# Homo sapiens MAP1B Microtubule-associated protein 1B [P46821] (entries 1 to 294 of 1769)

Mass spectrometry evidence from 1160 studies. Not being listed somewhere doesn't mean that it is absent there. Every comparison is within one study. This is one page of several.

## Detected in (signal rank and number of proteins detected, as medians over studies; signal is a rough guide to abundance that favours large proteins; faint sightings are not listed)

iPSC-derived neural cells: #2 of 8300 (1 study)
iPSC-derived neuronal cells: #2 of 7600 (1 study)
pluripotent stem cell-derived neurons: #6 of 4100 (1 study)
premotor cortex: #6 of 3700 (1 study)
cortical organoids: #9 of 4800 (5 studies, 4 to 45)
SK-N-SH cells (Homo sapiens with Severe acute respiratory syndrome coronavirus 2): #10 of 4600 (1 study)
midbrain organoids: #10 of 4400 (2 studies)
iPSC-derived astrocytes (Homo sapiens with JC polyomavirus): #21 of 7600 (1 study)
motor cortex: #14 of 3000 (1 study)
neural retina: #8 of 810 (1 study)
LM2 cells: #25 of 7400 (1 study)
hippocampal graft (Homo sapiens with Mus musculus): #27 of 7600 (1 study)
iPSC-derived neural stem cells: #12 of 1500 (1 study)
fibroblasts (Homo sapiens with Murine respirovirus): #27 of 7300 (1 study)
A549 cells (Homo sapiens with Simian adenovirus Y25 with Severe acute respiratory syndrome coronavirus 2): #26 of 6400 (1 study)
embryoid bodies: #30 of 7200 (1 study)
medulloblastoma: #32 of 7700 (2 studies, 14 to 50)
cortical neurons: #17 of 2200 (1 study)
NCI-H929 cells: #34 of 8500 (1 study)
SGBS preadipocytes: #19 of 2600 (1 study)
HFFF-TERT fibroblasts: #31 of 6900 (2 studies, 28 to 34)
striatum: #11 of 840 (1 study)
subplate: #11 of 830 (1 study)
iPSC-derived neural stem cells (Homo sapiens with Zika virus): #15 of 1500 (1 study)
HFFF-TERT fibroblasts (Homo sapiens with Vaccinia virus): #32 of 6900 (2 studies, 28 to 37)
induced neurons: #30 of 5900 (5 studies, 16 to 32)
iPSC-derived neural stem cells (Homo sapiens with Dengue virus): #16 of 1500 (1 study)
iPSC-derived retinal pigment epithelium: #36 of 7600 (1 study)
HFFF2 cells: #34 of 6700 (1 study)
cerebellar white matter: #13 of 890 (1 study)
iPSC-derived neurons: #36 of 6800 (6 studies, 5 to 870)
GSC456 glioblastoma stem cells: #38 of 7000 (1 study)
HFFF-TERT fibroblasts (Homo sapiens with Human betaherpesvirus 5): #38 of 7000 (2 studies, 37 to 39)
U251 cells: #35 of 5400 (3 studies, 26 to 330)
dorsolateral prefrontal cortex: #26 of 2800 (1 study)
MRC-5 cells (Homo sapiens with Simian adenovirus Y25 with Severe acute respiratory syndrome coronavirus 2): #39 of 5900 (1 study)
AC16 cells (Homo sapiens with Severe acute respiratory syndrome coronavirus 2): #34 of 4400 (1 study)
pancreatic neuroendocrine neoplasm: #45 of 7000 (1 study)
cortical plate: #29 of 2600 (1 study)
spinal cord: #17 of 820 (1 study)
glioblastoma tumor: #34 of 3100 (1 study)
Hs 578T cells: #46 of 5600 (2 studies, 33 to 59)
fibroblasts (Homo sapiens with human cytomegalovirus): #50 of 6600 (1 study)
differentiated neural progenitor cells: #49 of 5900 (1 study)
medulloblastoma tumor: #58 of 8300 (1 study)
dorsal subventricular zone: #18 of 770 (1 study)
astrocytes (Homo sapiens with Severe acute respiratory syndrome coronavirus 2): #49 of 5600 (1 study)
A549-hACE2 cells (Homo sapiens with Severe acute respiratory syndrome coronavirus 2): #55 of 6700 (1 study)
HFE145 cells: #33 of 2400 (1 study)
lateral ganglionic eminence: #19 of 770 (1 study)
TT cells: #62 of 8100 (1 study)
renal proximal tubular epithelial cells (Homo sapiens with BK polyomavirus): #60 of 7500 (1 study)
HFFF-TERT fibroblasts (Homo sapiens with human cytomegalovirus): #54 of 5800 (1 study)
A549-hACE2 cells: #59 of 6700 (1 study)
osteoblasts: #61 of 7100 (1 study)
renal proximal tubular epithelial cells: #64 of 7500 (1 study)
iPSC-derived dopaminergic neurons: #70 of 8800 (1 study)
Tig120 fibroblasts: #45 of 3500 (1 study)
prefrontal cortex: #31 of 1600 (3 studies, 25 to 56)
1BR3-hTERT cells: #66 of 7400 (1 study)
testis: #59 of 5700 (1 study)
iPSC-derived cortical neurons: #60 of 5500 (2 studies, 10 to 110)
osteosarcoma cells: #69 of 7100 (1 study)
medial ganglionic eminence: #23 of 760 (1 study)
SK-N-SH cells (Homo sapiens with West Nile virus): #48 of 3200 (1 study)
SK-N-SH cells (Homo sapiens with Japanese encephalitis virus): #48 of 3200 (1 study)
cerebral cortex: #58 of 4600 (6 studies, 11 to 140)
GAMG cells: #74 of 7000 (2 studies, 72 to 75)
hippocampus: #60 of 4100 (4 studies, 19 to 150)
astrocytes (Homo sapiens with Human immunodeficiency virus 1 with Severe acute respiratory syndrome coronavirus 2): #70 of 5600 (1 study)
ReN-derived astrocytes: #46 of 2300 (1 study)
cultured breast cell line: #80 of 6900 (1 study)
dental pulp stem cells: #64 of 4400 (1 study)
substantia nigra: #56 of 3200 (4 studies, 15 to 190)
neural stem cell spheroids: #52 of 2600 (1 study)
kidney tubular epithelial cells: #97 of 9200 (1 study)
retinal pigment epithelium: #86 of 7100 (1 study)
hepatic stellate cells: #82 of 6400 (1 study)
SK-N-BE(2) cells (Homo sapiens with Human alphaherpesvirus 3): #78 of 5600 (1 study)
cerebellar cortex: #36 of 1100 (2 studies, 17 to 55)
SK-N-SH cells: #63 of 3300 (1 study)
valve interstitial cells: #96 of 7600 (1 study)
brain organoids (Homo sapiens with Oropouche virus): #80 of 5200 (1 study)
HFFF2 cells (Homo sapiens with Human betaherpesvirus 5): #92 of 6800 (1 study)
cerebral organoids: #87 of 5700 (8 studies, middle half 42 to 120)
A549 cells (Homo sapiens with Human adenovirus C serotype 5): #86 of 5600 (1 study)
CHP-212 cells: #51 of 1900 (1 study)
podocytes: #61 of 2700 (2 studies, 54 to 68)
meibomian gland carcinoma cells: #73 of 3800 (1 study)
double-positive cells: #92 of 5800 (1 study)
brain: #80 of 4300 (6 studies, 19 to 270)
TIG-3 cells: #100 of 6700 (1 study)
bone marrow stromal stem cells: #75 of 3700 (1 study)
mesangial cells: #110 of 6800 (1 study)
olfactory bulb: #71 of 3000 (2 studies, 62 to 80)
neural progenitor cells: #82 of 4000 (6 studies, 28 to 250)
WI-38 cells: #66 of 2500 (1 study)
A-498 cells: #96 of 5300 (2 studies, 37 to 160)
mesenchymal stem cells: #92 of 4800 (4 studies, 17 to 410)
brainstem organoids: #73 of 3000 (1 study)
sensorimotor cortex: #76 of 3200 (1 study)
paraganglioma: #79 of 3500 (1 study)
entorhinal cortex: #94 of 4800 (1 study)
bone marrow-derived mesenchymal stromal cells: #35 of 650 (1 study)
CHME3 cells: #85 of 3800 (1 study)
brainstem: #90 of 4000 (1 study)
HLE-B3 cells: #97 of 4600 (1 study)
pericytes (Homo sapiens with Severe acute respiratory syndrome coronavirus 2): #120 of 6500 (1 study)
perirhinal cortex: #100 of 4900 (1 study)
neurons: #110 of 5800 (1 study)
middle temporal gyrus: #85 of 3200 (1 study)
CA1 region of hippocampus: #110 of 5300 (1 study)
ventricular zone: #76 of 2600 (1 study)
coronary artery smooth muscle cells: #92 of 3600 (2 studies, 84 to 99)
white matter: #68 of 2000 (6 studies, 24 to 130)
hTERT RPE-1 cells: #130 of 7100 (3 studies, 35 to 350)
synovial fibroblasts: #100 of 4100 (2 studies, 49 to 150)
frontal lobe: #85 of 3000 (1 study)
MDA-MB-231-LM2 cells: #120 of 5600 (1 study)
glioblastoma: #95 of 3400 (8 studies, middle half 47 to 180)
SNU-423 cells: #130 of 6600 (1 study)
retina: #100 of 4100 (2 studies, 16 to 190)
frontal cortex: #96 of 3500 (6 studies, 24 to 460)
pericytes (Homo sapiens with Human immunodeficiency virus 1 with Severe acute respiratory syndrome coronavirus 2): #130 of 6500 (1 study)
temporal cortex: #120 of 4800 (2 studies, 91 to 140)
dentate gyrus: #120 of 4900 (1 study)
KMS-34 cells: #120 of 4700 (1 study)
MRC-5 cells: #100 of 3500 (3 studies, 46 to 330)
brown adipocytes: #96 of 3100 (1 study)
U-87 MG cells: #130 of 5200 (4 studies, 55 to 330)
skeletal muscle myotubes: #100 of 3400 (2 studies, 12 to 200)
SH-SY5Y cells: #150 of 7100 (16 studies, middle half 100 to 350)
lentoid bodies: #180 of 8700 (1 study)
MAST109 cells: #180 of 8700 (1 study)
internal thoracic artery endothelial cells: #110 of 3000 (1 study)
A549 cells (Homo sapiens with Severe acute respiratory syndrome coronavirus 2): #120 of 4100 (4 studies, 48 to 450)
COR-L24 cells: #180 of 8500 (1 study)
iPSC-derived astrocytes: #170 of 6800 (4 studies, 59 to 660)
neuroepithelial stem cells: #120 of 3200 (1 study)
A549 cells (Homo sapiens with Influenza B virus): #150 of 5300 (1 study)
A549 cells: #160 of 6200 (33 studies, middle half 68 to 430)
medulla oblongata: #110 of 2900 (1 study)
HK-2 cells (Homo sapiens with Severe acute respiratory syndrome coronavirus 2): #140 of 4300 (1 study)
KCNR cells: #200 of 8700 (1 study)
stem cell-derived cerebral organoids: #160 of 5600 (1 study)
bone marrow mesenchymal stem cells: #140 of 4000 (3 studies, 36 to 450)
cerebellum: #140 of 3700 (5 studies, 30 to 190)
dermal lymphatic endothelial cells: #150 of 4600 (1 study)
dental pulp: #66 of 870 (1 study)
Mast97 cells: #210 of 8700 (1 study)
fibroblasts: #170 of 5700 (6 studies, 27 to 1300)
telencephalic organoids: #170 of 5900 (1 study)
foreskin fibroblasts: #120 of 3000 (3 studies, 39 to 740)
A1847 cells: #150 of 4400 (1 study)
HFE cells: #95 of 1700 (1 study)
1321N1 cells: #240 of 11000 (1 study)
temporal lobe: #140 of 3800 (1 study)
fibroblasts (Homo sapiens with Human betaherpesvirus 5): #200 of 6900 (1 study)
pericytes: #190 of 6500 (1 study)
lymph: #39 of 250 (1 study)
differentiated neurons: #140 of 3200 (1 study)
iris: #130 of 2800 (1 study)
ERα-CALUX cells: #170 of 4700 (1 study)
HPNE cells: #180 of 4900 (1 study)
H4 cells: #190 of 5100 (1 study)
low-grade serous ovarian carcinoma cell lines: #190 of 5500 (1 study)
soleus muscle: #200 of 5800 (1 study)
amygdala: #110 of 1700 (1 study)
liver sinusoidal endothelial cells: #220 of 6800 (1 study)
parietal cortex: #160 of 3700 (1 study)
bone marrow stromal cells: #140 of 2800 (2 studies, 57 to 230)
LGG275 astrocytoma cells: #200 of 5300 (1 study)
iPSC-derived myoblasts: #210 of 5700 (1 study)
A549 cells (Homo sapiens with Influenza A virus): #240 of 7100 (4 studies, 180 to 580)
glioma stem cells: #250 of 7000 (3 studies, 65 to 290)
bone marrow mesenchymal stromal cells: #210 of 4800 (2 studies, 82 to 340)
skin fibroblasts: #190 of 3900 (10 studies, middle half 150 to 240)
myoblasts (Homo sapiens with Zika virus): #180 of 3300 (1 study)
craniopharyngioma: #190 of 3600 (1 study)
glioblastoma stem cells: #170 of 2900 (2 studies, 37 to 310)
high-grade glioma: #190 of 3500 (2 studies, 160 to 220)
naive pluripotent stem cells: #210 of 4300 (1 study)
SUM159PT cells: #240 of 5600 (6 studies, 72 to 2100)
occipital cortex: #200 of 3800 (1 study)
MKL-1 cells (Homo sapiens with Merkel cell polyomavirus): #200 of 3900 (1 study)
SK-OV-3 cells: #220 of 4400 (4 studies, 83 to 450)
infrarenal aorta: #160 of 2300 (1 study)
IMR-32 cells: #190 of 3200 (1 study)
trophectoderm stem cells: #180 of 3000 (1 study)
inner limiting membrane: #87 of 670 (1 study)
astrocytes: #220 of 4000 (3 studies, 50 to 400)
tumor: #270 of 6200 (1 study)
SW1990 cells: #290 of 7000 (1 study)
LUHMES cells: #240 of 4700 (2 studies, 19 to 460)
LNCaP cells: #250 of 5000 (8 studies, middle half 160 to 1000)
iPSC-derived midbrain dopaminergic neurons: #290 of 6800 (2 studies, 44 to 540)
differentiated SH-SY5Y cells: #130 of 1300 (1 study)
giant cell tumor of bone cells: #300 of 7000 (1 study)
BJ fibroblasts: #180 of 2500 (1 study)
umbilical artery: #82 of 500 (1 study)
PeTa cells: #230 of 3700 (1 study)
DKFZ-BT66 cells: #290 of 5700 (1 study)
neural stem cells: #360 of 8400 (2 studies, 150 to 560)
SK-N-BE(2) cells: #320 of 6600 (2 studies, 56 to 590)
Ewing sarcoma xenograft tumors (Homo sapiens with Mus musculus): #300 of 5600 (1 study)
myospheres: #200 of 2500 (1 study)
right atrium: #290 of 5200 (2 studies, 190 to 390)
NALM-6 cells: #370 of 8100 (1 study)
SNU-475 cells: #130 of 1000 (1 study)
NB1 cells: #380 of 8300 (2 studies, 11 to 740)
ARPE-19 cells: #340 of 6600 (2 studies, 39 to 630)
iPSC-derived midbrain progenitor cells: #340 of 6700 (1 study)
synovial membrane: #350 of 7000 (1 study)
epiretinal membrane: #140 of 1200 (1 study)
pleura: #320 of 5500 (1 study)
dermal fibroblasts: #310 of 5300 (10 studies, middle half 180 to 460)
BT-549 cells: #330 of 5900 (4 studies, 58 to 470)
A549-ACE2 cells: #320 of 5700 (3 studies, 57 to 600)
brain microvascular endothelial cells: #300 of 4900 (5 studies, 270 to 500)
WaGa cells (Homo sapiens with Merkel cell polyomavirus): #280 of 4200 (1 study)
left atrium: #320 of 5300 (1 study)
D283 Med cells: #430 of 9600 (1 study)
iPSC-derived cardioids: #300 of 4600 (1 study)
NT2-D1 cells: #310 of 4800 (1 study)
SW480 and SW620 cells: #270 of 3700 (1 study)
luminal progenitor cells: #340 of 5800 (1 study)
RPE1 cells: #280 of 3800 (4 studies, 130 to 510)
A549-ACE2 cells (Homo sapiens with Severe acute respiratory syndrome-related coronavirus): #340 of 5700 (1 study)
trigeminal ganglion: #220 of 2300 (1 study)
A549-ACE2 cells (Homo sapiens with Severe acute respiratory syndrome coronavirus 2): #340 of 5700 (3 studies, 38 to 560)
LX-2 cells: #390 of 7300 (2 studies, 380 to 390)
MDA-MB-231 cells: #310 of 4500 (37 studies, middle half 200 to 900)
Caki-2 cells: #210 of 2100 (2 studies, 120 to 300)
A673 cells: #360 of 5900 (2 studies, 120 to 600)
NBL-S cells: #300 of 3900 (1 study)
skeletal muscle organoids: #140 of 920 (1 study)
sural nerve: #150 of 920 (1 study)
ECRF24 cells: #280 of 3300 (1 study)
ACHN cells: #290 of 3400 (1 study)
WPMY-1 cells: #280 of 3100 (1 study)
ChiPS4 cells: #310 of 3900 (1 study)
left atrial appendage: #240 of 2200 (1 study)
BJ-5ta cells: #410 of 6400 (1 study)
SCaBER cells: #380 of 5400 (1 study)
myoblasts: #270 of 2700 (2 studies, 170 to 370)
SU-DIPGXIII cells: #270 of 2600 (1 study)
choroid plexus organoids: #420 of 6300 (1 study)
H1792 cells: #280 of 2900 (1 study)
endothelial cells: #270 of 2700 (2 studies, 34 to 510)
lung microvascular endothelial cells: #360 of 4600 (1 study)
peripheral nerve: #110 of 450 (1 study)
MEL202 R625G-DEG cells: #480 of 7900 (1 study)
BE(2)-C cells: #400 of 5400 (2 studies, 330 to 460)
NCI-H838 cells: #300 of 3100 (1 study)
Purkinje cells: #320 of 3400 (1 study)
HFF-1 cells (Homo sapiens with Human betaherpesvirus 5): #390 of 5100 (1 study)
prostate tumor orthograft (Homo sapiens with Mus musculus): #300 of 3000 (1 study)
ABC-1 cells: #310 of 3300 (1 study)
aortic smooth muscle cells: #400 of 5300 (1 study)
Ewing sarcoma cells: #470 of 7300 (1 study)
triple-negative breast cancer cells: #260 of 2300 (1 study)
lymph node perfusate: #220 of 1500 (1 study)
dermal microvascular endothelial cells: #460 of 6700 (2 studies, 50 to 860)
H226 cells: #310 of 3100 (1 study)
nasal mucosa: #350 of 4000 (1 study)
KGN cells: #360 of 4100 (3 studies, 300 to 520)
proximal tubular epithelial cells: #450 of 6400 (1 study)
SKOV3-IP1 cells: #450 of 6300 (1 study)
RD cells (Homo sapiens with Enterovirus A71): #290 of 2600 (1 study)
HAP1 cells: #480 of 7000 (12 studies, middle half 68 to 800)
coronary artery endothelial cells: #320 of 3100 (3 studies, 47 to 510)
brain parenchyma: #140 of 570 (1 study)
iPSC-derived podocytes: #340 of 3400 (1 study)
cancer-associated fibroblasts: #480 of 6700 (2 studies, 49 to 920)
intrahepatic cholangiocarcinoma cell lines: #310 of 2700 (1 study)
neuroblastoma cells: #240 of 1600 (3 studies, 30 to 290)
teratoma: #350 of 3400 (1 study)
induced pluripotent stem cells: #510 of 7000 (20 studies, middle half 310 to 720)
PNT1A cells: #440 of 5300 (1 study)
embryonic stem cells: #520 of 7100 (6 studies, 58 to 1600)
cholangiocytes: #550 of 7500 (1 study)
prostate: #320 of 2500 (2 studies, 210 to 430)
H9 embryonic stem cells: #430 of 4600 (1 study)
stem cell-derived cardiomyocyte aggregates: #400 of 4000 (1 study)
hCMEC/D3 cells: #490 of 5500 (2 studies, 300 to 670)
iPSC-derived endothelial cells: #540 of 6700 (1 study)
iPSC-derived cardiac cells: #550 of 6800 (1 study)
pheochromocytoma cells: #400 of 3600 (1 study)
SK-N-BE(2)-C cells: #460 of 4700 (1 study)
SW1710 cells: #340 of 2500 (1 study)
iPSC-derived skeletal muscle cells: #230 of 1200 (1 study)
mitral valve: #290 of 1900 (2 studies, 170 to 420)
vestibular schwannoma: #160 of 530 (1 study)
Merkel cell carcinoma xenograft tumor (Homo sapiens with Mus musculus): #720 of 11000 (1 study)